## r3hcc1l (Coiled-coil domain-containing protein R3HCC1L) in Danio rerio

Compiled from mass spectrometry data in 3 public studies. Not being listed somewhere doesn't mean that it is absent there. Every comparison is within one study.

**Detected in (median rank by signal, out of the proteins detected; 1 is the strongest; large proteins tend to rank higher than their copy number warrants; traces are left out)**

* embryo	rank 3100 of 7700 (1 study)
* ventricle	rank 3400 of 5000 (1 study)
* PAC2 cells	rank 4000 of 6400 (1 study)
* atrium	rank 3700 of 5300 (1 study)